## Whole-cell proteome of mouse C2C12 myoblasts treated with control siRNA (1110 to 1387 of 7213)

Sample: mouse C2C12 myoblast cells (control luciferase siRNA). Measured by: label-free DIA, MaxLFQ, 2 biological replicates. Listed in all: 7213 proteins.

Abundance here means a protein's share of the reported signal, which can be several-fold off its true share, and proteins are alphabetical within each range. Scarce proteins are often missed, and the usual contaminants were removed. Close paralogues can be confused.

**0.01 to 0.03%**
{"symbol": "Abce1", "protein_name": "ATP-binding cassette sub-family E member 1"}
{"symbol": "Abi1", "protein_name": "Abl interactor 1"}
{"symbol": "Acad9", "protein_name": "Complex I assembly factor ACAD9, mitochondrial"}
{"symbol": "Acbd3", "protein_name": "Golgi resident protein GCP60"}
{"symbol": "Aco1", "protein_name": "Cytoplasmic aconitate hydratase"}
{"symbol": "Acsl4", "protein_name": "Long-chain-fatty-acid--CoA ligase 4"}
{"symbol": "Actr1b", "protein_name": "Beta-centractin"}
{"symbol": "Adprh", "protein_name": "ADP-ribosylhydrolase ARH1"}
{"symbol": "Adsl", "protein_name": "Adenylosuccinate lyase"}
{"symbol": "Aldh9a1", "protein_name": "4-trimethylaminobutyraldehyde dehydrogenase"}
{"symbol": "Ampd2", "protein_name": "AMP deaminase 2"}
{"symbol": "Ankh", "protein_name": "Mineralization regulator ANKH"}
{"symbol": "Ap3b1", "protein_name": "AP-3 complex subunit beta-1"}
{"symbol": "Ap3d1", "protein_name": "AP-3 complex subunit delta-1"}
{"symbol": "Arf6", "protein_name": "ADP-ribosylation factor 6"}
{"symbol": "Arhgef2", "protein_name": "Rho guanine nucleotide exchange factor 2"}
{"symbol": "Arl2", "protein_name": "ADP-ribosylation factor-like protein 2"}
{"symbol": "Asap1", "protein_name": "Arf-GAP with SH3 domain, ANK repeat and PH domain-containing protein 1"}
{"symbol": "Atad1", "protein_name": "Outer mitochondrial transmembrane helix translocase"}
{"symbol": "Atg7", "protein_name": "Ubiquitin-like modifier-activating enzyme ATG7"}
{"symbol": "Atl3", "protein_name": "Atlastin-3"}
{"symbol": "Atox1", "protein_name": "Copper transport protein ATOX1"}
{"symbol": "Atp6v0a1", "protein_name": "V-type proton ATPase 116 kDa subunit a 1"}
{"symbol": "Atxn2l", "protein_name": "Ataxin-2-like protein"}
{"symbol": "Bclaf1", "protein_name": "Bcl-2-associated transcription factor 1"}
{"symbol": "Bgn", "protein_name": "Biglycan"}
{"symbol": "Bles03", "protein_name": "UPF0696 protein C11orf68 homolog"}
{"symbol": "Blvrb", "protein_name": "Flavin reductase (NADPH)"}
{"symbol": "Bri3bp", "protein_name": "BRI3-binding protein"}
{"symbol": "Brox", "protein_name": "BRO1 domain-containing protein BROX"}
{"symbol": "Btf3", "protein_name": "Transcription factor BTF3"}
{"symbol": "Cab39", "protein_name": "Calcium-binding protein 39"}
{"symbol": "Cab39l", "protein_name": "Calcium-binding protein 39-like"}
{"symbol": "Camk2d", "protein_name": "Calcium/calmodulin-dependent protein kinase type II subunit delta"}
{"symbol": "Capn1", "protein_name": "Calpain-1 catalytic subunit"}
{"symbol": "Carhsp1", "protein_name": "Calcium-regulated heat stable protein 1"}
{"symbol": "Cbr3", "protein_name": "Carbonyl reductase [NADPH] 3"}
{"symbol": "Cbx5", "protein_name": "Chromobox protein homolog 5"}
{"symbol": "Ccdc22", "protein_name": "Coiled-coil domain-containing protein 22"}
{"symbol": "Cdc5l", "protein_name": "Cell division cycle 5-like protein"}
{"symbol": "Chd4", "protein_name": "Chromodomain-helicase-DNA-binding protein 4"}
{"symbol": "Ciapin1", "protein_name": "Anamorsin"}
{"symbol": "Clasp1", "protein_name": "CLIP-associating protein 1"}
{"symbol": "Clint1", "protein_name": "Clathrin interactor 1"}
{"symbol": "Cobll1", "protein_name": "Cordon-bleu protein-like 1"}
{"symbol": "Colgalt1", "protein_name": "Procollagen galactosyltransferase 1"}
{"symbol": "Commd2", "protein_name": "COMM domain-containing protein 2"}
{"symbol": "Cops2", "protein_name": "COP9 signalosome complex subunit 2"}
{"symbol": "Cops3", "protein_name": "COP9 signalosome complex subunit 3"}
{"symbol": "Cops4", "protein_name": "COP9 signalosome complex subunit 4"}
{"symbol": "Cotl1", "protein_name": "Coactosin-like protein"}
{"symbol": "Cpsf4", "protein_name": "Cleavage and polyadenylation specificity factor subunit 4"}
{"symbol": "Cpsf6", "protein_name": "Cleavage and polyadenylation specificity factor subunit 6"}
{"symbol": "Crkl", "protein_name": "Crk-like protein"}
{"symbol": "Cryz", "protein_name": "Quinone oxidoreductase"}
{"symbol": "Csnk2a2", "protein_name": "Casein kinase II subunit alpha'"}
{"symbol": "Ctc1", "protein_name": "CST complex subunit CTC1"}
{"symbol": "Ctnnb1", "protein_name": "Catenin beta-1"}
{"symbol": "Ctps2", "protein_name": "CTP synthase 2"}
{"symbol": "Ctsa", "protein_name": "Lysosomal protective protein"}
{"symbol": "Cul3", "protein_name": "Cullin-3"}
{"symbol": "Cul4b", "protein_name": "Cullin-4B"}
{"symbol": "Cyfip1", "protein_name": "Cytoplasmic FMR1-interacting protein 1"}
{"symbol": "Dazap1", "protein_name": "DAZ-associated protein 1"}
{"symbol": "Dcps", "protein_name": "m7GpppX diphosphatase"}
{"symbol": "Dctn4", "protein_name": "Dynactin subunit 4"}
{"symbol": "Ddah2", "protein_name": "Putative hydrolase DDAH2"}
{"symbol": "Ddx47", "protein_name": "Probable ATP-dependent RNA helicase DDX47"}
{"symbol": "Degs1", "protein_name": "Sphingolipid delta(4)-desaturase DES1"}
{"symbol": "Dek", "protein_name": "Protein DEK"}
{"symbol": "Dhx15", "protein_name": "ATP-dependent RNA helicase DHX15"}
{"symbol": "Dnajb11", "protein_name": "DnaJ homolog subfamily B member 11"}
{"symbol": "Dnajc8", "protein_name": "DnaJ homolog subfamily C member 8"}
{"symbol": "Dnm1l", "protein_name": "Dynamin-1-like protein"}
{"symbol": "Dnm3", "protein_name": "Dynamin-3"}
{"symbol": "Dnttip2", "protein_name": "Deoxynucleotidyltransferase terminal-interacting protein 2"}
{"symbol": "Dusp3", "protein_name": "Dual specificity protein phosphatase 3"}
{"symbol": "Dync1i2", "protein_name": "Cytoplasmic dynein 1 intermediate chain 2"}
{"symbol": "Ecm1", "protein_name": "Extracellular matrix protein 1"}
{"symbol": "Ecpas", "protein_name": "Proteasome adapter and scaffold protein ECM29"}
{"symbol": "Eea1", "protein_name": "Early endosome antigen 1"}
{"symbol": "Efhd2", "protein_name": "EF-hand domain-containing protein D2"}
{"symbol": "Ehd2", "protein_name": "EH domain-containing protein 2"}
{"symbol": "Eif2b3", "protein_name": "Eukaryotic translation initiation factor 2B, subunit 3"}
{"symbol": "Eif3k", "protein_name": "Eukaryotic translation initiation factor 3 subunit K"}
{"symbol": "Eif4g2", "protein_name": "Eukaryotic translation initiation factor 4 gamma 2"}
{"symbol": "Emc2", "protein_name": "ER membrane protein complex subunit 2"}
{"symbol": "Eno2", "protein_name": "Gamma-enolase"}
{"symbol": "Epb41l3", "protein_name": "Band 4.1-like protein 3"}
{"symbol": "Erlin2", "protein_name": "Erlin-2"}
{"symbol": "Ero1a", "protein_name": "ERO1-like protein alpha"}
{"symbol": "Erp44", "protein_name": "Endoplasmic reticulum resident protein 44"}
{"symbol": "Ethe1", "protein_name": "Persulfide dioxygenase ETHE1, mitochondrial"}
{"symbol": "Faf2", "protein_name": "FAS-associated factor 2"}
{"symbol": "Farp1", "protein_name": "FERM, ARHGEF and pleckstrin domain-containing protein 1"}
{"symbol": "Fbxo6", "protein_name": "F-box only protein 6"}
{"symbol": "Fech", "protein_name": "Ferrochelatase, mitochondrial"}
{"symbol": "Fkbp8", "protein_name": "Peptidyl-prolyl cis-trans isomerase FKBP8"}
{"symbol": "Fth1", "protein_name": "Ferritin heavy chain"}
{"symbol": "Galnt1", "protein_name": "Polypeptide N-acetylgalactosaminyltransferase 1"}
{"symbol": "Gart", "protein_name": "Trifunctional purine biosynthetic protein adenosine-3"}
{"symbol": "Gatm", "protein_name": "Glycine amidinotransferase, mitochondrial"}
{"symbol": "Gclc", "protein_name": "Glutamate--cysteine ligase catalytic subunit"}
{"symbol": "Gclm", "protein_name": "Glutamate--cysteine ligase regulatory subunit"}
{"symbol": "Gfm1", "protein_name": "Elongation factor G, mitochondrial"}
{"symbol": "Glmp", "protein_name": "Glycosylated lysosomal membrane protein"}
{"symbol": "Glrx", "protein_name": "Glutaredoxin-1"}
{"symbol": "Gns", "protein_name": "N-acetylglucosamine-6-sulfatase"}
{"symbol": "Gpx8", "protein_name": "Probable glutathione peroxidase 8"}
{"symbol": "Gtpbp1", "protein_name": "GTP-binding protein 1"}
{"symbol": "Hexa", "protein_name": "Beta-hexosaminidase subunit alpha"}
{"symbol": "Hip1r", "protein_name": "Huntingtin-interacting protein 1-related protein"}
{"symbol": "Hmgcs1", "protein_name": "Hydroxymethylglutaryl-CoA synthase, cytoplasmic"}
{"symbol": "Hmgn2", "protein_name": "Non-histone chromosomal protein HMG-17"}
{"symbol": "Hmox2", "protein_name": "Heme oxygenase 2"}
{"symbol": "Hnrnpr", "protein_name": "Heterogeneous nuclear ribonucleoprotein R"}
{"symbol": "Ifitm2", "protein_name": "Interferon-induced transmembrane protein 2"}
{"symbol": "Igf2r", "protein_name": "Cation-independent mannose-6-phosphate receptor"}
{"symbol": "Irf2bpl", "protein_name": "Probable E3 ubiquitin-protein ligase IRF2BPL"}
{"symbol": "Jup", "protein_name": "Junction plakoglobin"}
{"symbol": "Kpna4", "protein_name": "Importin subunit alpha-3"}
{"symbol": "Kpna6", "protein_name": "Importin subunit alpha-7"}
{"symbol": "Kras", "protein_name": "GTPase KRas"}
{"symbol": "Ktn1", "protein_name": "Kinectin"}
{"symbol": "Larp1", "protein_name": "La-related protein 1"}
{"symbol": "Ldah", "protein_name": "Lipid droplet-associated hydrolase"}
{"symbol": "Ldhb", "protein_name": "L-lactate dehydrogenase B chain"}
{"symbol": "Lpp", "protein_name": "Lipoma-preferred partner homolog"}
{"symbol": "Lrch1", "protein_name": "Leucine-rich repeat and calponin homology domain-containing protein 1"}
{"symbol": "Lsm2", "protein_name": "U6 snRNA-associated Sm-like protein LSm2"}
{"symbol": "M6pr", "protein_name": "Cation-dependent mannose-6-phosphate receptor"}
{"symbol": "Macf1", "protein_name": "Microtubule-actin cross-linking factor 1, isoforms 1/2/3/4"}
{"symbol": "Mad2l1", "protein_name": "Mitotic spindle assembly checkpoint protein MAD2A"}
{"symbol": "Map1b", "protein_name": "Microtubule-associated protein 1B"}
{"symbol": "Map7d1", "protein_name": "MAP7 domain-containing protein 1"}
{"symbol": "Marcks", "protein_name": "Myristoylated alanine-rich C-kinase substrate"}
{"symbol": "Mat2a", "protein_name": "S-adenosylmethionine synthase isoform type-2"}
{"symbol": "Mbnl2", "protein_name": "Muscleblind-like protein 2"}
{"symbol": "Mcm4", "protein_name": "DNA replication licensing factor MCM4"}
{"symbol": "Memo1", "protein_name": "Protein MEMO1"}
{"symbol": "Mical1", "protein_name": "[F-actin]-monooxygenase MICAL1"}
{"symbol": "Mien1", "protein_name": "Migration and invasion enhancer 1"}
{"symbol": "Mprip", "protein_name": "Myosin phosphatase Rho-interacting protein"}
{"symbol": "Mrpl38", "protein_name": "Large ribosomal subunit protein mL38"}
{"symbol": "Mrpl40", "protein_name": "Large ribosomal subunit protein mL40"}
{"symbol": "Mrpl9", "protein_name": "Large ribosomal subunit protein bL9m"}
{"symbol": "Mta2", "protein_name": "Metastasis-associated protein MTA2"}
{"symbol": "Mtor", "protein_name": "Serine/threonine-protein kinase mTOR"}
{"symbol": "Mydgf", "protein_name": "Myeloid-derived growth factor"}
{"symbol": "Myef2", "protein_name": "Myelin expression factor 2"}
{"symbol": "Myh11", "protein_name": "Myosin-11"}
{"symbol": "Naa25", "protein_name": "N-alpha-acetyltransferase 25, NatB auxiliary subunit"}
{"symbol": "Nae1", "protein_name": "NEDD8-activating enzyme E1 regulatory subunit"}
{"symbol": "Ncam1", "protein_name": "Neural cell adhesion molecule 1"}
{"symbol": "Ncapd2", "protein_name": "Condensin complex subunit 1"}
{"symbol": "Ncdn", "protein_name": "Neurochondrin"}
{"symbol": "Ndrg2", "protein_name": "Protein NDRG2"}
{"symbol": "Ndufa4", "protein_name": "Cytochrome c oxidase subunit NDUFA4"}
{"symbol": "Ndufa8", "protein_name": "NADH dehydrogenase [ubiquinone] 1 alpha subcomplex subunit 8"}
{"symbol": "Nop58", "protein_name": "Nucleolar protein 58"}
{"symbol": "Nptn", "protein_name": "Neuroplastin"}
{"symbol": "Nqo2", "protein_name": "Ribosyldihydronicotinamide dehydrogenase [quinone]"}
{"symbol": "Nsun2", "protein_name": "RNA cytosine C(5)-methyltransferase NSUN2"}
{"symbol": "Nt5dc2", "protein_name": "5'-nucleotidase domain-containing 2"}
{"symbol": "Nubp2", "protein_name": "Cytosolic Fe-S cluster assembly factor NUBP2"}
{"symbol": "Nucb2", "protein_name": "Nucleobindin-2"}
{"symbol": "Numa1", "protein_name": "Nuclear mitotic apparatus protein 1"}
{"symbol": "Nup205", "protein_name": "Nucleoporin 205"}
{"symbol": "Nup54", "protein_name": "Nuclear pore complex protein Nup54"}
{"symbol": "Nutf2", "protein_name": "Nuclear transport factor 2"}
{"symbol": "Osbpl11", "protein_name": "Oxysterol-binding protein-related protein 11"}
{"symbol": "Oxsr1", "protein_name": "Serine/threonine-protein kinase OSR1"}
{"symbol": "Pabpc4", "protein_name": "Polyadenylate-binding protein"}
{"symbol": "Pabpn1", "protein_name": "Polyadenylate-binding protein 2"}
{"symbol": "Pak1", "protein_name": "Serine/threonine-protein kinase PAK 1"}
{"symbol": "Palld", "protein_name": "Palladin"}
{"symbol": "Palm", "protein_name": "Paralemmin-1"}
{"symbol": "Papss1", "protein_name": "Bifunctional 3'-phosphoadenosine 5'-phosphosulfate synthase 1"}
{"symbol": "Pcyox1", "protein_name": "Prenylcysteine oxidase 1"}
{"symbol": "Pcyox1l", "protein_name": "Prenylcysteine oxidase 1-like"}
{"symbol": "Pdcd10", "protein_name": "Programmed cell death protein 10"}
{"symbol": "Pdlim2", "protein_name": "PDZ and LIM domain protein 2"}
{"symbol": "Pdlim7", "protein_name": "PDZ and LIM domain protein 7"}
{"symbol": "Pdxdc1", "protein_name": "Pyridoxal-dependent decarboxylase domain-containing protein 1"}
{"symbol": "Pfas", "protein_name": "Phosphoribosylformylglycinamidine synthase"}
{"symbol": "Pgls", "protein_name": "6-phosphogluconolactonase"}
{"symbol": "Plaa", "protein_name": "Phospholipase A-2-activating protein"}
{"symbol": "Plcb3", "protein_name": "1-phosphatidylinositol 4,5-bisphosphate phosphodiesterase beta-3"}
{"symbol": "Plod3", "protein_name": "Multifunctional procollagen lysine hydroxylase and glycosyltransferase LH3"}
{"symbol": "Pml", "protein_name": "Protein PML"}
{"symbol": "Pofut1", "protein_name": "GDP-fucose protein O-fucosyltransferase 1"}
{"symbol": "Ppfibp1", "protein_name": "Liprin-beta-1"}
{"symbol": "Ppp1cc", "protein_name": "Serine/threonine-protein phosphatase PP1-gamma catalytic subunit"}
{"symbol": "Ppp1r18", "protein_name": "Phostensin"}
{"symbol": "Ppp2ca", "protein_name": "Serine/threonine-protein phosphatase 2A catalytic subunit alpha isoform"}
{"symbol": "Ppp3ca", "protein_name": "Protein phosphatase 3 catalytic subunit alpha"}
{"symbol": "Prps1", "protein_name": "Ribose-phosphate pyrophosphokinase 1"}
{"symbol": "Prps2", "protein_name": "Ribose-phosphate pyrophosphokinase 2"}
{"symbol": "Psmb3", "protein_name": "Proteasome subunit beta type-3"}
{"symbol": "Psme3", "protein_name": "Proteasome activator complex subunit 3"}
{"symbol": "Psph", "protein_name": "Phosphoserine phosphatase"}
{"symbol": "Ptpn23", "protein_name": "Tyrosine-protein phosphatase non-receptor type 23"}
{"symbol": "Purb", "protein_name": "Transcriptional regulator protein Pur-beta"}
{"symbol": "Pycr2", "protein_name": "Pyrroline-5-carboxylate reductase 2"}
{"symbol": "Rab9a", "protein_name": "Ras-related protein Rab-9A"}
{"symbol": "Rai14", "protein_name": "Ankycorbin"}
{"symbol": "Ranbp2", "protein_name": "E3 SUMO-protein ligase RanBP2"}
{"symbol": "Rap1gds1", "protein_name": "Rap1 GTPase-GDP dissociation stimulator 1"}
{"symbol": "Rasa1", "protein_name": "RAS p21 protein activator 1"}
{"symbol": "Rbm14", "protein_name": "RNA-binding protein 14"}
{"symbol": "Rexo2", "protein_name": "Oligoribonuclease, mitochondrial"}
{"symbol": "Rheb", "protein_name": "GTP-binding protein Rheb"}
{"symbol": "RO60", "protein_name": "RNA-binding protein Ro60"}
{"symbol": "Rps21", "protein_name": "Small ribosomal subunit protein eS21"}
{"symbol": "Rps28", "protein_name": "Small ribosomal subunit protein eS28"}
{"symbol": "Rragc", "protein_name": "Ras-related GTP-binding protein C"}
{"symbol": "S100a11", "protein_name": "Protein S100-A11"}
{"symbol": "Sacm1l", "protein_name": "Phosphatidylinositol-3-phosphatase SAC1"}
{"symbol": "Sae1", "protein_name": "SUMO-activating enzyme subunit 1"}
{"symbol": "Scfd1", "protein_name": "Sec1 family domain-containing protein 1"}
{"symbol": "Sdhc", "protein_name": "Succinate dehydrogenase cytochrome b560 subunit, mitochondrial"}
{"symbol": "Sec23a", "protein_name": "Protein transport protein Sec23A"}
{"symbol": "Sec23b", "protein_name": "Protein transport protein Sec23B"}
{"symbol": "Sec23ip", "protein_name": "SEC23-interacting protein"}
{"symbol": "Sec62", "protein_name": "Translocation protein SEC62"}
{"symbol": "Sf3a3", "protein_name": "Splicing factor 3A subunit 3"}
{"symbol": "Slc16a1", "protein_name": "Monocarboxylate transporter 1"}
{"symbol": "Slc29a1", "protein_name": "Equilibrative nucleoside transporter 1"}
{"symbol": "Slc2a1", "protein_name": "Solute carrier family 2, facilitated glucose transporter member 1"}
{"symbol": "Smarca5", "protein_name": "SWI/SNF-related matrix-associated actin-dependent regulator of chromatin subfamily A member 5"}
{"symbol": "Smc1a", "protein_name": "Structural maintenance of chromosomes protein 1A"}
{"symbol": "Smc2", "protein_name": "Structural maintenance of chromosomes protein 2"}
{"symbol": "Smc4", "protein_name": "Structural maintenance of chromosomes protein 4"}
{"symbol": "Snrnp200", "protein_name": "U5 small nuclear ribonucleoprotein 200 kDa helicase"}
{"symbol": "Snrpb/Snrpn", "protein_name": "Small nuclear ribonucleoprotein-associated protein B"}
{"symbol": "Snrpb2", "protein_name": "U2 small nuclear ribonucleoprotein B''"}
{"symbol": "Snx12", "protein_name": "Sorting nexin-12"}
{"symbol": "Snx6", "protein_name": "Sorting nexin-6"}
{"symbol": "Sod2", "protein_name": "Superoxide dismutase [Mn], mitochondrial"}
{"symbol": "Spcs2", "protein_name": "Signal peptidase complex subunit 2"}
{"symbol": "Sqor", "protein_name": "Sulfide:quinone oxidoreductase, mitochondrial"}
{"symbol": "Srp54", "protein_name": "Signal recognition particle subunit SRP54"}
{"symbol": "Srp72", "protein_name": "Signal recognition particle subunit SRP72"}
{"symbol": "Srrm2", "protein_name": "Serine/arginine repetitive matrix protein 2"}
{"symbol": "Srsf9", "protein_name": "Serine/arginine-rich splicing factor 9"}
{"symbol": "Stk24", "protein_name": "Serine/threonine-protein kinase 24"}
{"symbol": "Stom", "protein_name": "Stomatin"}
{"symbol": "Sumo2", "protein_name": "Small ubiquitin-related modifier 2"}
{"symbol": "Sun2", "protein_name": "SUN domain-containing protein 2"}
{"symbol": "Supt16h", "protein_name": "FACT complex subunit SPT16"}
{"symbol": "Sytl2", "protein_name": "Synaptotagmin-like protein 2"}
{"symbol": "Tbcb", "protein_name": "Tubulin-folding cofactor B"}
{"symbol": "Tbcd", "protein_name": "Tubulin-specific chaperone D"}
{"symbol": "Thbs1", "protein_name": "Thrombospondin-1"}
{"symbol": "Thop1", "protein_name": "Thimet oligopeptidase"}
{"symbol": "Timm50", "protein_name": "Mitochondrial import inner membrane translocase subunit TIM50"}
{"symbol": "Tmed4", "protein_name": "Transmembrane emp24 domain-containing protein 4"}
{"symbol": "Tmod3", "protein_name": "Tropomodulin-3"}
{"symbol": "Tmx1", "protein_name": "Thioredoxin-related transmembrane protein 1"}
{"symbol": "Tmx3", "protein_name": "Protein disulfide-isomerase TMX3"}
{"symbol": "Tnpo2", "protein_name": "Transportin-2"}
{"symbol": "Tomm70", "protein_name": "Mitochondrial import receptor subunit TOM70"}
{"symbol": "Top2b", "protein_name": "DNA topoisomerase 2-beta"}
{"symbol": "Tsg101", "protein_name": "Tumor susceptibility gene 101 protein"}
{"symbol": "Txndc12", "protein_name": "Thioredoxin domain-containing protein 12"}
{"symbol": "Ubap2l", "protein_name": "Ubiquitin-associated protein 2-like"}
{"symbol": "Ube2d1", "protein_name": "Ubiquitin-conjugating enzyme E2 D1"}
{"symbol": "Ubr4", "protein_name": "E3 ubiquitin-protein ligase UBR4"}
{"symbol": "Uchl3", "protein_name": "Ubiquitin carboxyl-terminal hydrolase isozyme L3"}
{"symbol": "Usp47", "protein_name": "Ubiquitin carboxyl-terminal hydrolase 47"}
{"symbol": "Utrn", "protein_name": "Utrophin"}
{"symbol": "Vamp8", "protein_name": "Vesicle-associated membrane protein 8"}
{"symbol": "Vps35l", "protein_name": "VPS35 endosomal protein-sorting factor-like"}
{"symbol": "Wfs1", "protein_name": "Wolframin"}
{"symbol": "Ykt6", "protein_name": "Synaptobrevin homolog YKT6"}
{"symbol": "Ythdf3", "protein_name": "YTH domain-containing family protein 3"}
{"symbol": "Zfyve16", "protein_name": "Zinc finger FYVE domain-containing protein 16"}
{"symbol": "Zmpste24", "protein_name": "CAAX prenyl protease 1 homolog"}